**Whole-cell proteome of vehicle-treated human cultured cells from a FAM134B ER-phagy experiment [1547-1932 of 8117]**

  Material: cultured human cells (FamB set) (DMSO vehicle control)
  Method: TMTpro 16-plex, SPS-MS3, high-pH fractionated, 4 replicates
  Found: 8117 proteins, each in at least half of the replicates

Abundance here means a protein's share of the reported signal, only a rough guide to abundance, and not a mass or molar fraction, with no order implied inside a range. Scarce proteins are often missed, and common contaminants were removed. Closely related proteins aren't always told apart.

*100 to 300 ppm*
  AASDHPPT
  ABHD10
  ACTL6A
  ACTR2
  ADAM17
  ADD3
  ADK
  AFF4
  AGK
  AKAP1
  ALDH3A2
  ALDH6A1
  ANAPC1
  ANAPC7
  ANXA11
  ANXA7
  APTX
  ARFGAP1
  ARHGAP5
  ARMT1
  ARPC2
  ATAD1
  ATP1B3
  ATXN2
  BCAS2
  BCCIP
  BLVRA
  BRD2
  BSG
  BUB3
  C1QBP
  CALM3
  CAPZB
  CARM1
  CAST
  CBR1
  CBX3
  CCDC124
  CCDC88A
  CCDC93
  CD44
  CDC16
  CDC40
  CDK5RAP3
  CEP170
  CFL2
  CHCHD3
  CHD1L
  CHD7
  CHMP5
  CIAPIN1
  CKAP2
  CKB
  CLPB
  CMAS
  CNBP
  COIL
  COMT
  COPE
  COPS5
  COPS6
  CPD
  CPSF3
  CRTAP
  CRYBG3
  CSNK2A1
  CTDP1
  CTDSPL2
  CTTNBP2NL
  CUL1
  DAG1
  DBNL
  DCTN4
  DDAH1
  DDB2
  DDOST
  DDX41
  DDX55
  DECR1
  DHRS7
  DHX40
  DHX57
  DLG1
  DNAJA3
  DNAJC10
  DNAJC11
  DNM2
  DNMBP
  DNTTIP1
  DTX3L
  DUS2
  DYNC1I2
  DYNLL1
  EARS2
  ECH1
  EFHD2
  EHMT1
  EIF4H
  ELMO2
  ELOB
  ENO2
  EPHX1
  ERAL1
  ERLIN2
  EXOC1
  EXOC6B
  FAHD2A
  FAM114A2
  FAM136A
  FAM3C
  FAM50A
  FAM91A1
  FAR1
  FARSA
  FHL2
  FKBP15
  FKBP9
  FTO
  G3BP2
  GALNT7
  GET3
  GGH
  GINS3
  GNB4
  GPATCH8
  GPC1
  GPS1
  GPT2
  GRB2
  GRHPR
  GSN
  GTF2F2
  GTPBP10
  HDAC1
  HECTD1
  HERC4
  HK2
  HMGN5
  HNRNPA0
  HNRNPH2
  HOOK3
  HSD17B12
  HSPA14
  IDH3A
  ILKAP
  INPPL1
  INTS3
  ITGA2
  IVD
  JPT1
  JPT2
  JUP
  KAT7
  KIAA1671
  KIF1B
  KIF21A
  KIF22
  KIF3A
  KIFC1
  L2HGDH
  LAMA5
  LAMB2
  LAMB3
  LAMP1
  LARS2
  LEMD3
  LMAN2
  LPCAT1
  LRBA
  MAGEA1
  MAIP1
  MAOA
  MAP2K2
  MAP2K3
  MAP4K4
  MAPKAPK3
  MCCC2
  MCM3AP
  MCMBP
  MCTS1
  MED1
  MED16
  MED23
  MEPCE
  METAP1
  MIPEP
  MIS18BP1
  MRPL1
  MRPL12
  MRPL19
  MRPL3
  MRPL39
  MRPL45
  MRPL47
  MRPS31
  MYL6
  MYO1D
  NAA10
  NAA50
  NAMPT
  NAPA
  NAXE
  NCAM1
  NDUFAF2
  NDUFS3
  NDUFV2
  NEFL
  NELFB
  NFS1
  NHERF1
  NIBAN2
  NOL10
  NOP16
  NSDHL
  NSUN5
  NUDCD3
  NUFIP2
  OGDHL
  OTUB1
  OXA1L
  OXSR1
  P3H1
  PAF1
  PAK1IP1
  PALM2AKAP2
  PALS1
  PAPOLA
  PARP4
  PCK2
  PCNP
  PDCL3
  PDHX
  PEX14
  PFDN5
  PFDN6
  PFKFB2
  PGAM5
  PGM2
  PHF20L1
  PHLDB2
  PI4KA
  PICALM
  PITRM1
  PLIN2
  PLOD3
  PMM2
  PODXL
  POLDIP2
  POLR1B
  POLR1E
  POLR1G
  POLR3B
  PPAN
  PPFIA1
  PPIH
  PPP2R2A
  PPP4R1
  PPP4R3A
  PREP
  PRKAA1
  PRKAG1
  PRR11
  PRRC2B
  PSMB1
  PSMB4
  PSMD7
  PSME2
  PTPN2
  PTRH2
  PUS1
  PUS7
  PXN
  PYCR2
  RAB11FIP1
  RAB13
  RAB1B
  RAB3GAP1
  RAE1
  RANBP1
  RB1CC1
  RBM34
  RCN1
  RCN2
  RCOR1
  RFC2
  RIC8A
  RICTOR
  RPL22
  RPL26
  RPL27A
  RPL36
  RPL7L1
  RPS14
  RPS20
  RRM2B
  RSBN1L
  RSU1
  SAP18
  SARNP
  SBNO1
  SCYL1
  SCYL2
  SDHB
  SGPL1
  SH3KBP1
  SKP1
  SLC25A1
  SLC4A1AP
  SMARCD2
  SMARCE1
  SMC5
  SMPD4
  SMTN
  SNRPA
  SNRPF
  SNX1
  SPATS2
  SPECC1
  SPTBN2
  SQSTM1
  SREK1
  SRFBP1
  SRPK1
  SRSF10
  SRSF11
  SRSF5
  SRSF7
  SRSF9
  STAM2
  STT3B
  STUB1
  SUPV3L1
  SVIL
  SYAP1
  TASOR
  TASOR2
  TAX1BP1
  TBCB
  TBL1XR1
  TELO2
  THOC5
  TIMELESS
  TIMM50
  TM9SF2
  TMF1
  TMTC3
  TOPBP1
  TPD52
  TSFM
  TTC1
  TTLL12
  TUBA1A
  TUBB2B
  TUBGCP2
  TXN
  TXNL1
  UBE2C
  UBE2I
  UBE2N
  UBE2V1
  UBE3A
  UBE4A
  UFD1
  UQCRB
  UQCRFS1
  URB2
  USP11
  USP15
  USP28
  UTP25
  VAC14
  VASP
  VAT1
  VCPIP1
  VPS26A
  WASHC2A
  WASHC4
  WASHC5
  WDR12
  WDR82
  WTAP
  YWHAB
  ZC3H7A
  ZNF106
  ZNF609
  ZYX